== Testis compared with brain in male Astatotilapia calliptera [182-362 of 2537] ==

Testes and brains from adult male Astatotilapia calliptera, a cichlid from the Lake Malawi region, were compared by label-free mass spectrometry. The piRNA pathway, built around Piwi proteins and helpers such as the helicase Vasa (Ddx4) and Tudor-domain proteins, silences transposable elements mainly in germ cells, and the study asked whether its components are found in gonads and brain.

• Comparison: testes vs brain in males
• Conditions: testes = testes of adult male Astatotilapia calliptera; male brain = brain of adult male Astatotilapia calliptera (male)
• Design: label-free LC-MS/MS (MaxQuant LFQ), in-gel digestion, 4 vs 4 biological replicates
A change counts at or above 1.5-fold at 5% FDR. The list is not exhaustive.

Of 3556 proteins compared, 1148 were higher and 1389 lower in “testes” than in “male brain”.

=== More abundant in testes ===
gene name	name	fold change	same direction in	q
RANBP2	E3 SUMO-protein ligase RanBP2	29×	4/4	4e-06
iqgap1	IQ motif containing GTPase activ	29×	4/4	1e-05
pdlim3a	PDZ and LIM domain 3	29×	4/4	0.0008
sec23b	protein transport protein Sec23	28×	4/4	6e-07
elavl2	ELAV like RNA binding protein	28×	4/4	2e-05
lpp	lipoma-preferred partner homolo	27×	4/4	0.0003
cavin1b	caveolae-associated protein	26×	4/4	2e-06
tkfc	triokinase and FMN cyclase	26×	4/4	3e-06
ddx6	DEAD-box helicase 6	25×	4/4	3e-06
nup85	nucleoporin 85	25×	4/4	1e-05
lmna	lamin A/C	25×	4/4	1e-05
itga1	integrin subunit alpha 1	24×	4/4	1e-06
tubgcp2	tubulin gamma complex associat	24×	4/4	8e-07
ENSACLP00000016412.1		24×	4/4	1e-07
lypla1	lysophospholipase 1	24×	4/4	3e-06
cpvl	carboxypeptidase vitellogenic l	23×	4/4	3e-06
cyb5b	cytochrome b5-like	23×	4/4	6e-06
armc4	armadillo repeat containing 4	22×	4/4	0.001
pabpc1b	polyadenylate-binding prote	22×	4/4	0.0003
dut	deoxyuridine triphosphatase	22×	4/4	2e-05
gnsb	N-acetylglucosamine-6-sulfatase-l	21×	4/4	0.0002
ctsc	cathepsin C	21×	4/4	2e-05
dpp7	dipeptidyl peptidase 7	21×	4/4	4e-05
ENSACLP00000016436.1	protein unc-119 homolog B-like	20×	4/4	3e-05
ephx5	epoxide hydrolase 5	20×	4/4	7e-07
cyp27a7	sterol 26-hydroxylase, mitoc	20×	4/4	0.001
arl6	ADP-ribosylation factor-like pr	19×	4/4	0.0004
cul2	cullin 2	19×	4/4	8e-06
gdpd1	glycerophosphodiester phospho	19×	4/4	5e-06
fuca2	alpha-L-fucosidase 2	18×	4/4	4e-05
zgc:162396	putative methyltransferas	18×	4/4	0.0005
fdxr	ferredoxin reductase	18×	4/4	1e-06
shmt1	serine hydroxymethyltransferase	17×	4/4	0.0002
prss16	putative serine protease K12	17×	4/4	4e-05
cfap126	cilia and flagella associate	17×	4/4	0.0002
ENSACLP00000030750.1	lipocalin-like	17×	4/4	9e-06
atl3	atlastin-3-like	17×	4/4	6e-05
lsm6	LSM6 homolog, U6 small nuclear R	17×	4/4	5e-06
nup160	nucleoporin 160	16×	4/4	7e-05
tpp1	tripeptidyl peptidase 1	15×	4/4	6e-05
itgb1a	integrin subunit beta 1	15×	4/4	3e-06
SPAG9	C-Jun-amino-terminal kinase-int	14×	4/4	8e-05
si:dkey-26g8.5	cathepsin La	14×	4/4	6e-05
ssb	small RNA binding exonuclease p	14×	4/4	4e-06
ugdh	UDP-glucose 6-dehydrogenase	14×	4/4	3e-07

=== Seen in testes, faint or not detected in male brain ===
id	protein	replicates detected
dazap1	DAZ associated protein 1	4/4
tekt2	tektin 2	4/4
ENSACLP00000028253.1	intercellular adhesion molecule 1-like	4/4
dnai1.2	dynein axonemal intermediate	4/4
ENSACLP00000029333.1		4/4
spag6	sperm associated antigen 6	4/4
eif4ea	eukaryotic translation initiati	4/4
pabpc1l	embryonic polyadenylate-bindi	4/4
them6	protein THEM6-like	4/4
CPA1	carboxypeptidase A1-like	4/4
lgmn	legumain	4/4
ENSACLP00000002367.1	NAD(P)H dehydrogenase	4/4
mcm4	minichromosome maintenance com	4/4
lsm1	LSM1 homolog, mRNA degradation	4/4
ENSACLP00000028058.1		4/4
ENSACLP00000018999.1	B-cadherin-like	4/4
akr1b1.1	aldose reductase-like	4/4
tekt1	tektin 1	4/4
lama5	laminin, alpha 5	4/4
si:dkey-95h12.2	galectin-3-like	4/4
zgc:172182		4/4
ENSACLP00000033826.1		4/4
ahnak	AHNAK nucleoprotein	4/4
gnsa	glucosamine (N-acetyl)-6-sulfat	4/4
ttc25	tetratricopeptide repeat domain	4/4
hormad1	HORMA domain containing 1	4/4
ubfd1	ubiquitin family domain containi	4/4
rpa1	replication protein A1	4/4
zar1	zygote arrest 1	4/4
ENSACLP00000018709.1		4/4
ENSACLP00000036081.1	cilia- and flagella-associated protein 157-like	4/4
acta2	actin, alpha skeletal muscle	4/4
ddx43	DEAD-box helicase 43	4/4
vrk3	VRK serine/threonine kinase 3	4/4
sh3gl1a	endophilin-A2-like	4/4
zgc:193690	ATP-dependent RNA helicase	4/4
rbpms2a	RNA binding protein, mRNA proce	4/4
nme5	NME/NM23 family member 5	4/4
si:ch211-1a19.3	uncharacterized LOC	4/4
ide	insulin-degrading enzyme-like	4/4
glb1	galactosidase beta 1	4/4
amh	anti-Mullerian hormone	4/4
ENSACLP00000007982.1	prolyl endopeptidase-like	4/4
smtna	smoothelin-like	4/4
ltc4s	leukotriene C4 synthase	4/4
ptbp1a	polypyrimidine tract binding	4/4

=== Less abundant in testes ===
gene or accession	protein name	fold change	same direction in	q
hspa12a	heat shock protein family A	79×	4/4	2e-05
ywhag2	14-3-3 protein gamma-B	73×	4/4	8e-08
zgc:175088	F-box only protein 2-like	67×	4/4	2e-07
dlg3	discs, large homolog 3 (Drosoph	66×	4/4	3e-07
DPYSL2	dihydropyrimidinase-related p	65×	4/4	6e-08
slc44a2	solute carrier family 44 member	64×	4/4	2e-06
SLC12A2	solute carrier family 12 mem	64×	4/4	9e-08
rufy3	RUN and FYVE domain containin	63×	4/4	2e-07
madd	MAP-kinase activating death domai	61×	4/4	5e-07
acbd7	acyl-CoA-binding protein homol	59×	4/4	5e-06
pea15	proliferation and apoptosis ad	59×	2/2	2e-05
pleca	plectin a	51×	4/4	2e-06
wdr11	WD repeat domain 11	51×	4/4	3e-07
ppp6r2b	protein phosphatase 6 regula	50×	3/3	1e-06
ATP1A1	ATPase Na+/K+ transporting su	49×	4/4	7e-09
ckma	creatine kinase M-type	46×	2/2	0.01
tbc1d24	TBC1 domain family, member 24	45×	4/4	2e-05
kctd4	potassium channel tetramerizat	42×	2/2	0.009
dctn1b	dynactin 1b	41×	2/2	7e-06
MYOM2	myomesin-2-like	41×	4/4	0.05
ENSACLP00000010279.1	alpha-synuclein-like	40×	2/2	0.001
dpysl2b	dihydropyrimidinase-related	39×	4/4	2e-07
gng7	guanine nucleotide-binding prot	39×	3/3	3e-07
stxbp6	syntaxin binding protein 6	38×	4/4	2e-05
negr1	neuronal growth regulator 1	38×	4/4	3e-07
ENSACLP00000010226.1		37×	2/2	9e-06
hapln1a	hyaluronan and proteoglycan	37×	2/2	0.0008
prnpb	calcium-binding protein P-like	36×	3/3	8e-06
nrcama	neuronal cell adhesion molec	36×	2/2	0.0004
ENSACLP00000022787.1	nucleoside diphosphate kinase B-like	35×	4/4	0.0004
aldoaa	fructose-bisphosphate aldolase	33×	4/4	0.001
plxna3	plexin A3	33×	4/4	4e-05
atp6v1c1a	V-type proton ATPase subun	32×	3/3	4e-05
CKM	creatine kinase M-type-like	30×	3/3	0.006
VDAC3	voltage-dependent anion-selecti	30×	4/4	3e-08
ENSACLP00000033384.1	adaptin ear-binding coat-associated protein 1-l	29×	2/2	0.0002
pacs2	phosphofurin acidic cluster so	29×	2/2	2e-05
tnr	tenascin R	28×	3/3	5e-06
camk2g2	calcium/calmodulin-dependen	27×	2/2	3e-06
ENSACLP00000030683.1	thy-1 membrane glycoprotein-like	27×	4/4	9e-07
PFKP	phosphofructokinase, platelet b	27×	4/4	1e-06
cnrip1a	CB1 cannabinoid receptor-interac	27×	2/2	2e-05
PACS1	phosphofurin acidic cluster so	26×	2/2	1e-05
acsl2	long-chain-fatty-acid--CoA li	26×	4/4	3e-05
ENSACLP00000019732.1	acyl-CoA synthetase long chain family member 6	26×	2/2	4e-06

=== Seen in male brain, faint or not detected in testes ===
symbol	description	replicates detected
plp1a	myelin proteolipid protein-like	4/4
stxbp1a	syntaxin binding protein 1	4/4
map6a	microtubule associated protein	4/4
slc6a1b	solute carrier family 6 memb	4/4
syn1	synapsin I	4/4
rab3b	ras-related protein Rab-3B-li	4/4
opcml	opioid-binding protein/cell adh	4/4
camk2d2	calcium/calmodulin-dependent	4/4
CAMK2B	calcium/calmodulin-dependent pr	4/4
IGLON5	IgLON family member 5	4/4
stx1a	syntaxin-1A-like	4/4
GNAZ	G protein subunit alpha z	4/4
BSN	bassoon presynaptic cytomatrix	4/4
RAC3	ras-related C3 botulinum toxin	4/4
syngr3a	synaptogyrin 3	4/4
ppm1e	protein phosphatase, Mg2+/Mn2+	4/4
PLCB1	phospholipase C beta 1	4/4
RAB3A	RAB3A, member RAS oncogene fa	4/4
rab3c	RAB3C, member RAS oncogene fa	4/4
gnb5a	G protein subunit beta 5	4/4
mylz3	myosin light chain 1	4/4
ENSACLP00000006796.1		4/4
cntn1b	contactin 1	4/4
pvalb6	parvalbumin-7-like	4/4
trim2b	tripartite motif-containing p	4/4
phf24	PHD finger protein 24	4/4
gas7a	growth arrest-specific 7a	4/4
scg2b	secretogranin-2-like	4/4
gnai2b	G protein subunit alpha i2	4/4
pclob	piccolo presynaptic cytomatrix	4/4
inpp5jb	inositol polyphosphate-5-pho	4/4
slc8a2b	sodium/calcium exchanger 2-lik	4/4
si:dkey-178k16.1	band 4.1-like prote	4/4
SLC17A6	solute carrier family 17 mem	4/4
cplx2	complexin 1	4/4
vamp2	vesicle-associated membrane p	4/4
cd82a	CD82 antigen-like	4/4
acanb	aggrecan b	4/4
slc4a10a	solute carrier family 4 mem	4/4
napbb	beta-soluble NSF attachment pro	4/4
abhd11	abhydrolase domain containing	4/4
ENSACLP00000008851.1	ADP-ribosyl cyclase/cyclic ADP-ribose hydrolase 1	4/4
cpe	carboxypeptidase E	4/4
cpne2	copine 2	4/4
zgc:91860	KIAA0513 ortholog	4/4